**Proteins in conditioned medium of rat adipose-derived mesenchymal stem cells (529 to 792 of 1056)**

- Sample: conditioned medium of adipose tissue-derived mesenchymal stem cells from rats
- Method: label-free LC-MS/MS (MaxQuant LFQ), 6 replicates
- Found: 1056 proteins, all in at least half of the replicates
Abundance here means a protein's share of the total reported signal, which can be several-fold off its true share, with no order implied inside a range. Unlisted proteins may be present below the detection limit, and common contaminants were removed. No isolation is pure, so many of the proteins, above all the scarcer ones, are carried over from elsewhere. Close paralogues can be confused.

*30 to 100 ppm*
- Acly – ATP-citrate synthase: known location: cytoplasm and cytosol
- Aco1 – Cytoplasmic aconitate hydratase: known location: cytoplasm and cytosol
- Actr1a – Alpha-centractin: known location: cytoplasm and cytoskeleton
- Adprh – ADP-ribosylhydrolase ARH1
- Ahcy – Adenosylhomocysteinase: known location: cytoplasm and melanosome
- Alad – Delta-aminolevulinic acid dehydratase: known location: cytoplasm and cytosol
- Aldh9a1 – 4-trimethylaminobutyraldehyde dehydrogenase: known location: cytoplasm and cytosol
- Anp32a – Acidic leucine-rich nuclear phosphoprotein 32 family member A: known location: nucleus and cytoplasm
- Ap1b1 – AP-1 complex subunit beta-1: known location: Golgi and cytoplasmic vesicle
- Ap1m1 – AP-1 complex subunit mu-1: known location: cytoplasmic vesicle and clathrin-coated vesicle membrane
- Ap2m1 – AP-2 complex subunit mu: known location: cell membrane and membrane
- Apex1 – DNA repair nuclease/redox regulator APEX1: known location: nucleus and nucleolus
- Arcn1 – Coatomer subunit delta: known location: cytoplasm and Golgi
- Arg1 – Arginase-1: known location: cytoplasm and cytoplasmic granule
- Arsb – Arylsulfatase B: known location: lysosome and cell surface
- Banf1 – Barrier-to-autointegration factor: known location: nucleus and chromosome
- Bpnt1 – 3'(2'),5'-bisphosphate nucleotidase 1
- C1qbp – Complement component 1 Q subcomponent-binding protein, mitochondrial: known location: mitochondrion and nucleus
- Ca3 – Carbonic anhydrase 3: known location: cytoplasm
- Capns1 – Calpain small subunit 1: known location: cytoplasm and cell membrane
- Capza2 – F-actin-capping protein subunit alpha-2
- Casq2 – Calsequestrin-2: known location: sarcoplasmic reticulum lumen
- Cast – Calpastatin
- Cct4 – T-complex protein 1 subunit delta: known location: cytoplasm and melanosome
- Cd44 – CD44 antigen: known location: cell membrane and cell projection
- Cdh2 – Cadherin-2: known location: cell membrane and sarcolemma
- Cdv3 – Protein CDV3 homolog: known location: cytoplasm
- Clec11a – C-type lectin domain family 11 member A: known location: cytoplasm and secreted
- Cnbp – CCHC-type zinc finger nucleic acid binding protein: known location: nucleus and cytoplasm
- Copb1 – Coatomer subunit beta: known location: cytoplasm and Golgi
- Cops2 – COP9 signalosome complex subunit 2: known location: cytoplasm and nucleus
- Cops3 – COP9 signalosome complex subunit 3: known location: cytoplasm and nucleus
- Cops4 – COP9 signalosome complex subunit 4: known location: cytoplasm and nucleus
- Coro1b – Coronin-1B: known location: cytoplasm and cytoskeleton
- Crk – Adapter molecule crk: known location: cytoplasm and cell membrane
- Cyp2g1 – Cytochrome P450 2G1: known location: endoplasmic reticulum and microsome membrane
- Dbn1 – Drebrin: known location: cytoplasm and cell projection
- Dctn1 – Dynactin subunit 1: known location: cytoplasm and cytoskeleton
- Dctn2 – Dynactin subunit 2: known location: cytoplasm and cytoskeleton
- Dld – Dihydrolipoyl dehydrogenase, mitochondrial: known location: mitochondrion and nucleus
- Dnase2 – Deoxyribonuclease-2-alpha: known location: lysosome
- Dync1h1 – Cytoplasmic dynein 1 heavy chain 1: known location: cytoplasm and cytoskeleton
- Dynll1 – Dynein light chain 1, cytoplasmic: known location: cytoplasm and cytoskeleton
- Efhd2 – EF-hand domain-containing protein D2: known location: membrane raft
- Eif2s1 – Eukaryotic translation initiation factor 2 subunit 1: known location: cytoplasm and stress granule
- Eif3a – Eukaryotic translation initiation factor 3 subunit A: known location: cytoplasm
- Eif3b – Eukaryotic translation initiation factor 3 subunit B: known location: cytoplasm and stress granule
- Eif3c – Eukaryotic translation initiation factor 3 subunit C: known location: cytoplasm
- Eif3h – Eukaryotic translation initiation factor 3 subunit H: known location: cytoplasm
- Eif6 – Eukaryotic translation initiation factor 6: known location: cytoplasm and nucleus
- Eml1 – Echinoderm microtubule-associated protein-like 1: known location: cytoplasm and perinuclear region
- Epdr1 – Mammalian ependymin-related protein 1: known location: lysosome and secreted
- Ero1a – ERO1-like protein alpha: known location: endoplasmic reticulum and Golgi
- Erp29 – Endoplasmic reticulum resident protein 29: known location: endoplasmic reticulum and melanosome
- Fabp3 – Fatty acid-binding protein, heart: known location: cytoplasm
- Fasn – Fatty acid synthase: known location: cytoplasm and melanosome
- Fbln5 – Fibulin-5: known location: secreted and extracellular space
- Fmod – Fibromodulin: known location: secreted and extracellular space
- Fst – Follistatin: known location: secreted and nucleus
- Fuca2 – Plasma alpha-L-fucosidase: known location: secreted
- G6pdx – Glucose-6-phosphate 1-dehydrogenase: known location: cytoplasm and cytosol
- Glo1 – Lactoylglutathione lyase
- Gnb1 – Guanine nucleotide-binding protein G(I)/G(S)/G(T) subunit beta-1
- Gps1 – COP9 signalosome complex subunit 1: known location: cytoplasm and nucleus
- Gstm2/Gstm7/Gstm4 – Glutathione S-transferase Mu 2: known location: cytoplasm
- Gusb – Beta-glucuronidase: known location: lysosome
- H1-4 – Histone H1.4: known location: nucleus and chromosome
- Hmga1 – High mobility group protein HMG-I/HMG-Y: known location: nucleus and chromosome
- Hnrnpa3 – Heterogeneous nuclear ribonucleoprotein A3: known location: nucleus
- Hnrnpf – Heterogeneous nuclear ribonucleoprotein F: known location: nucleus and nucleoplasm
- Hspa13 – Heat shock 70 kDa protein 13: known location: microsome and endoplasmic reticulum
- Hyal1 – Hyaluronidase-1: known location: secreted and lysosome
- Hyou1 – Hypoxia up-regulated protein 1: known location: endoplasmic reticulum
- Iah1 – Isoamyl acetate-hydrolyzing esterase 1 homolog
- Igf1 – Insulin-like growth factor 1: known location: secreted
- Igfbp4 – Insulin-like growth factor-binding protein 4: known location: secreted
- Ilf2 – Interleukin enhancer-binding factor 2: known location: nucleus and nucleolus
- Kars1 – Lysine--tRNA ligase: known location: cytoplasm and cytosol
- Kif5b – Kinesin-1 heavy chain: known location: cytoplasm and cytoskeleton
- Lamp2 – Lysosome-associated membrane glycoprotein 2: known location: lysosome and endosome membrane
- Lap3 – Cytosol aminopeptidase: known location: cytoplasm
- Lasp1 – LIM and SH3 domain protein 1: known location: cytoplasm and cell cortex
- Lmnb1 – Lamin-B1: known location: nucleus
- Lpp – Lipoma-preferred partner homolog: known location: nucleus and cytoplasm
- Macroh2a1 – Core histone macro-H2A.1: known location: nucleus and chromosome
- Manf – Mesencephalic astrocyte-derived neurotrophic factor: known location: secreted and endoplasmic reticulum
- Map1b – Microtubule-associated protein 1B: known location: cytoplasm and cytoskeleton
- Mapk1 – Mitogen-activated protein kinase 1: known location: cytoplasm and cytoskeleton
- Mcam – Cell surface glycoprotein MUC18: known location: cell membrane and perikaryon
- Mprip – Myosin phosphatase Rho-interacting protein: known location: cytoplasm and cytoskeleton
- Myl3 – Myosin light chain 3
- Nap1l4 – Nucleosome assembly protein 1-like 4: known location: nucleus and cytoplasm
- Nedd8 – Ubiquitin-like protein NEDD8: known location: nucleus
- Nenf – Neudesin: known location: secreted and extracellular space
- Nherf1 – Na(+)/H(+) exchange regulatory cofactor NHE-RF1: known location: cytoplasm and apical cell membrane
- Niban1 – Protein Niban 1: known location: cytoplasm and membrane
- Npr3 – Atrial natriuretic peptide receptor 3: known location: cell membrane
- NP_001006993.1 – angiogenin precursor
- NP_001006998.1 – sphingomyelin phosphodiesterase
- NP_001007146.1 – catenin alpha-1
- NP_001011979.1 – TAR DNA-binding protein 43
- NP_001013165.1 – tyrosine-protein kinase receptor UFO isoform 2 precursor
- NP_001013228.1 – peptidyl-prolyl cis-trans isomerase FKBP14 precursor
- NP_001014790.1 – retinoic acid receptor responder protein 1 precursor
- NP_001014793.1 – importin subunit alpha-3
- NP_001020806.2 – asparagine--tRNA ligase, cytoplasmic isoform 1
- NP_001020846.1 – tubulin beta-6 chain
- NP_001028856.1 – T-complex protein 1 subunit zeta
- NP_001029070.1 – calumenin isoform b precursor
- NP_001093963.1 – N-acetylglucosamine-1-phosphotransferase subunit gamma precursor
- NP_001094304.1 – inorganic pyrophosphatase
- NP_001099275.1 – thioredoxin domain-containing protein 17
- NP_001099403.1 – actin-related protein 2/3 complex subunit 3
- NP_001099544.1 – cytokine receptor-like factor 1 precursor
- NP_001099751.2 – lysosomal Pro-X carboxypeptidase precursor
- NP_001099776.1 – inactive carboxypeptidase-like protein X2 precursor
- NP_001099789.1 – cysteine--tRNA ligase, cytoplasmic
- NP_001099890.2 – A disintegrin and metalloproteinase with thrombospondin motifs 12 precursor
- NP_001100073.1 – T-complex protein 1 subunit eta
- NP_001100206.2 – peptidyl-prolyl cis-trans isomerase FKBP3
- NP_001100570.1 – collagen alpha-1(VIII) chain precursor
- NP_001100629.1 – matrix metalloproteinase-19 precursor
- NP_001100650.1 – importin-9
- NP_001101015.1 – importin-7
- NP_001101198.1 – rap1 GTPase-GDP dissociation stimulator 1
- NP_001101556.1 – early endosome antigen 1
- NP_001101623.1 – semaphorin-7A precursor
- NP_001101794.1 – ran-specific GTPase-activating protein
- NP_001102210.1 – cytoskeleton-associated protein 4
- NP_001102290.2 – alpha-galactosidase A
- NP_001102322.1 – protein canopy homolog 4
- NP_001102852.1 – vasorin precursor
- NP_001108496.1 – vesicular integral-membrane protein VIP36 precursor
- NP_001108506.1 – activator of 90 kDa heat shock protein ATPase homolog 1
- NP_001121111.1 – glucosylceramidase precursor
- NP_001123975.1 – adenylosuccinate lyase
- NP_001124020.1 – collagen alpha-1(XIV) chain precursor
- NP_001128017.1 – soluble scavenger receptor cysteine-rich domain-containing protein SSC5D precursor
- NP_001128029.1 – glutaminyl-peptide cyclotransferase
- NP_001163796.1 – alpha-actinin-2
- NP_001164071.1 – myosin-11
- NP_001165555.1 – alpha-L-iduronidase precursor
- NP_001178490.1 – latent-transforming growth factor beta-binding protein 3 precursor
- NP_001178882.1 – phosphoglucomutase-like protein 5
- NP_001263641.1 – secreted frizzled-related protein 1 precursor
- NP_036664.2 – ceruloplasmin isoform 1 precursor
- NP_058960.2 – proteasome activator complex subunit 1
- NP_071965.1 – amyloid-like protein 2 isoform 2 precursor
- NP_077376.2 – A disintegrin and metalloproteinase with thrombospondin motifs 1 precursor
- NP_113710.2 – sialidase-1 precursor
- NP_114461.3 – NEDD8-activating enzyme E1 regulatory subunit
- NP_446209.1 – aminoacyl tRNA synthase complex-interacting multifunctional protein 1
- NP_446358.2 – glutathione reductase
- NP_579832.1 – transmembrane glycoprotein NMB precursor
- NP_598249.1 – ras GTPase-activating protein-binding protein 1
- NP_620244.1 – cadherin-13 precursor
- NP_955412.1 – eukaryotic translation initiation factor 2 subunit 2
- Nqo1 – NAD(P)H dehydrogenase [quinone] 1: known location: cytoplasm and cytosol
- Nrdc – Nardilysin: known location: mitochondrion and cell projection
- Nsfl1c – NSFL1 cofactor p47: known location: nucleus and Golgi
- Nucks1 – Nuclear ubiquitous casein and cyclin-dependent kinase substrate 1: known location: nucleus and chromosome
- Nudc – Nuclear migration protein nudC: known location: cytoplasm and cytoskeleton
- Pafah1b1 – Platelet-activating factor acetylhydrolase IB subunit alpha: known location: cytoplasm and cytoskeleton
- Pafah1b2 – Platelet-activating factor acetylhydrolase IB subunit alpha2: known location: cytoplasm
- Pak1 – Serine/threonine-protein kinase PAK 1: known location: cytoplasm and cell junction
- Pam – Peptidylglycine alpha-amidating monooxygenase: known location: cytoplasmic vesicle and secretory vesicle membrane
- Parva – Alpha-parvin: known location: cell junction and focal adhesion
- Pawr – PRKC apoptosis WT1 regulator protein: known location: cytoplasm and nucleus
- Pdlim4 – PDZ and LIM domain protein 4: known location: cytoplasm and cytoskeleton
- Pea15 – Astrocytic phosphoprotein PEA-15: known location: cytoplasm
- Pfdn2 – Prefoldin subunit 2: known location: nucleus and cytoplasm
- Pfn2 – Profilin-2: known location: cytoplasm and cytoskeleton
- Pld3 – 5'-3' exonuclease PLD3: known location: endoplasmic reticulum and lysosome
- Ppid – Peptidyl-prolyl cis-trans isomerase D: known location: cytoplasm and nucleus
- Ppp1r14b – Protein phosphatase 1 regulatory subunit 14B: known location: cytoplasm
- Ppp2ca/Ppp2cb – Serine/threonine-protein phosphatase 2A catalytic subunit alpha isoform: known location: cytoplasm and nucleus
- Ppp3ca – Protein phosphatase 3 catalytic subunit alpha: known location: cytoplasm and cell membrane
- Prdx3 – Thioredoxin-dependent peroxide reductase, mitochondrial: known location: mitochondrion and cytoplasm
- Prep – Prolyl endopeptidase: known location: cytoplasm
- Psmd1 – 26S proteasome non-ATPase regulatory subunit 1
- Psmd2 – 26S proteasome non-ATPase regulatory subunit 2
- Ptbp1 – Polypyrimidine tract-binding protein 1: known location: nucleus
- Ptges3 – Prostaglandin E synthase 3: known location: cytoplasm
- Ptgr1 – Prostaglandin reductase 1: known location: cytoplasm
- Purb – Transcriptional regulator protein Pur-beta: known location: nucleus
- Pygb – Glycogen phosphorylase, brain form
- Rac1 – Ras-related C3 botulinum toxin substrate 1: known location: cell membrane and melanosome
- Rbbp7 – Histone-binding protein RBBP7: known location: nucleus
- Rexo2 – Oligoribonuclease, mitochondrial: known location: mitochondrion and cytoplasm
- Rhoa – Transforming protein RhoA: known location: cell membrane and cytoplasm
- Rpl5 – Large ribosomal subunit protein uL18: known location: cytoplasm and nucleus
- Rps11 – Small ribosomal subunit protein uS17: known location: cytoplasm and nucleus
- Rps2 – Small ribosomal subunit protein uS5: known location: cytoplasm and nucleus
- Rps23 – Small ribosomal subunit protein uS12: known location: cytoplasm and cytosol
- Rps28 – Small ribosomal subunit protein eS28: known location: cytoplasm and cytosol
- Rtn4 – Reticulon-4: known location: endoplasmic reticulum and cell membrane
- Sdcbp – Syntenin-1: known location: cell junction and focal adhesion
- Sec13 – Protein SEC13 homolog: known location: cytoplasmic vesicle and copii-coated vesicle membrane
- Serbp1 – SERPINE1 mRNA-binding protein 1: known location: cytoplasm and nucleus
- Serping1 – Plasma protease C1 inhibitor: known location: secreted
- Sgta – Small glutamine-rich tetratricopeptide repeat-containing protein alpha: known location: cytoplasm and nucleus
- Smpdl3a – Cyclic GMP-AMP phosphodiesterase SMPDL3A: known location: secreted
- Sod2 – Superoxide dismutase [Mn], mitochondrial: known location: mitochondrion
- Spon2 – Spondin-2: known location: secreted and extracellular space
- Srpx2 – Sushi repeat-containing protein SRPX2: known location: secreted and cytoplasm
- Stip1 – Stress-induced-phosphoprotein 1: known location: cytoplasm and nucleus
- Syncrip – Heterogeneous nuclear ribonucleoprotein Q: known location: nucleus and nucleoplasm
- Tbca – Tubulin-specific chaperone A: known location: cytoplasm and cytoskeleton
- Tgfb1 – Transforming growth factor beta-1 proprotein: known location: secreted and extracellular space
- Tinagl1 – Tubulointerstitial nephritis antigen-like: known location: secreted
- Tpp2 – Tripeptidyl-peptidase 2: known location: cytoplasm and nucleus
- Tubb4b – Tubulin beta-4B chain: known location: cytoplasm and cytoskeleton
- Uba1 – Ubiquitin-like modifier-activating enzyme 1: known location: cytoplasm and mitochondrion
- Ube2i – SUMO-conjugating enzyme UBC9: known location: nucleus and cytoplasm
- Ube2v2 – Ubiquitin-conjugating enzyme E2 variant 2
- Uchl3 – Ubiquitin carboxyl-terminal hydrolase isozyme L3: known location: cytoplasm
- Ufm1 – Ubiquitin-fold modifier 1: known location: nucleus and cytoplasm
- Uso1 – General vesicular transport factor p115: known location: cytoplasm and cytosol
- Vars1 – Valine--tRNA ligase
- Vegfc – Vascular endothelial growth factor C: known location: secreted
- Vwa1 – von Willebrand factor A domain-containing protein 1: known location: secreted and extracellular space
- Wars1 – Tryptophan--tRNA ligase, cytoplasmic: known location: cytoplasm
- Xpnpep1 – Xaa-Pro aminopeptidase 1: known location: cytoplasm
- Xpo1 – Exportin-1: known location: cytoplasm and nucleus
- XP_003752892.1 – glypican-6 isoform X1
- XP_006229127.1 – AP-2 complex subunit alpha-1 isoform X4
- XP_006232450.1 – eukaryotic translation initiation factor 2A isoform X1
- XP_006232619.1 – nestin-like, partial
- XP_006233139.1 – olfactomedin-like protein 3 isoform X1
- XP_006233935.1 – collagen alpha-1(V) chain isoform X1
- XP_006234462.1 – peptidyl-prolyl cis-trans isomerase FKBP7 isoform X1
- XP_006236547.1 – chromobox protein homolog 3 isoform X1
- XP_006237820.1 – COP9 signalosome complex subunit 5 isoform X1
- XP_006240352.1 – enhancer of rudimentary homolog isoform X1
- XP_006240370.1 – acylphosphatase-1 isoform X1
- XP_006243238.1 – immunoglobulin superfamily containing leucine-rich repeat protein isoform X1
- XP_006243544.1 – phosphoacetylglucosamine mutase isoform X2
- XP_006243823.1 – protein shisa-5 isoform X2
- XP_006245437.1 – calcium-binding protein 39 isoform X1
- XP_006246364.1 – prolyl 4-hydroxylase subunit alpha-2 isoform X2
- XP_006246674.1 – phosphoribosylformylglycinamidine synthase isoform X2
- XP_006247987.1 – THO complex subunit 4 isoform X1
- XP_006250285.1 – UDP-N-acetylhexosamine pyrophosphorylase isoform X2
- XP_006251059.1 – phosphoglucomutase-2 isoform X2
- XP_006251426.1 – leukemia inhibitory factor isoform X1
- XP_006255621.1 – cadherin-3 isoform X1
- XP_006255682.1 – splicing factor 3B subunit 3 isoform X1
- XP_006257375.1 – collagen alpha-5(IV) chain isoform X4
- XP_008756141.1 – UPF0556 protein C19orf10 homolog isoform X1
- XP_008758890.1 – transportin-1 isoform X1
- XP_008759460.1 – thrombospondin-3
- XP_008760920.1 – semaphorin-3E isoform X1
- XP_008762266.1 – microtubule-actin cross-linking factor 1 isoform X11
- XP_008763723.1 – protein FAM49B isoform X2
- XP_008763951.1 – plexin-B2 isoform X1
- XP_008764773.1 – semaphorin-3B isoform X1
- XP_008765078.1 – platelet-activating factor acetylhydrolase isoform X2
- XP_008765446.1 – beta-galactosidase-1-like protein isoform X1
- XP_008767057.1 – eukaryotic translation initiation factor 4 gamma 1 isoform X5
- XP_008768734.1 – heterogeneous nuclear ribonucleoprotein C isoform X6
- XP_008768836.1 – kinectin isoform X10
- XP_008770350.1 – palladin isoform X2
- XP_008772505.1 – laminin subunit alpha-2 isoform X1
- XP_230550.4 – leucine-rich repeat neuronal protein 4